Bifunctional ligase/repressor BirA (birA), Staphylococcus aureus

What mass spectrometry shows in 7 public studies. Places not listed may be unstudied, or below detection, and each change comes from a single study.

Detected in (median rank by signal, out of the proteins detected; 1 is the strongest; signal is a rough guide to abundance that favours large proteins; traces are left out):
cultured cells; no. 1000 of 1500 (5 studies, 540 to 1300)

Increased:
Staphylococcus aureus strain BPH2819 cultured cells; pooled human serum (2 h) vs RPMI 1640 medium (2 h): 1.5-fold (n=6)

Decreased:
S. aureus Newman cultured in TSB; crizotinib (0.5x MIC, 2 h) vs untreated: 1.6-fold (n=3)